Similar to chromosome 2 open reading frame 76 (C13h2orf76), Rattus norvegicus

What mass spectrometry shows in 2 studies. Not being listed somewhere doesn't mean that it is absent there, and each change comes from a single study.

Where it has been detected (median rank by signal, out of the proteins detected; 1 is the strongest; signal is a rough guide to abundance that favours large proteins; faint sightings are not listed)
  INS-1E cells; no. 5500 of 10000 (1 study)

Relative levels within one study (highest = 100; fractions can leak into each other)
  fractions of INS-1E cells: cytoplasm 100, whole 37, membranes 1

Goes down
  angiotumoroids of primary rat breast tumor cells co-cultured with adipose-derived microvascular fragments in low-attachment culture vs spheroids of rat adipose-derived microvascular fragments grown in low-attachment culture; angiotumoroid (tumor cells plus microvascular fragments) vs microvascular fragment spheroid: quantified only in MVF spheroid (n=4)

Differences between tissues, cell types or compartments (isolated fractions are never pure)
  Rattus norvegicus INS-1E cells; cytoplasm vs total lysate: 1.9× higher (n=3)
  Rattus norvegicus INS-1E cells; membrane fraction vs total lysate: 40× lower (n=3)